## Canis lupus SELENOF (Sep15_SelM domain-containing protein)

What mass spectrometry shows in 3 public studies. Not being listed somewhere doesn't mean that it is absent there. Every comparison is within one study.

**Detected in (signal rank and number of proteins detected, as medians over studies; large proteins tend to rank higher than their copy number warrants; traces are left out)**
- cerebrospinal fluid | #320 of 1000 (1 study)
- endothelial colony-forming cells | #1600 of 7200 (1 study)

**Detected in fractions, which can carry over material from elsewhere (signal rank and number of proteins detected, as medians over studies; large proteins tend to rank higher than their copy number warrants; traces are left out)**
- cerebrospinal fluid, SEC fraction 5 | #220 of 1200 (1 study)
- cerebrospinal fluid, SEC fraction 4 | #260 of 1100 (1 study)
- cerebrospinal fluid, depleted of abundant proteins | #260 of 1100 (1 study)
- ileum, mucus | #900 of 3100 (1 study)
- jejunum, mucus | #970 of 3500 (1 study)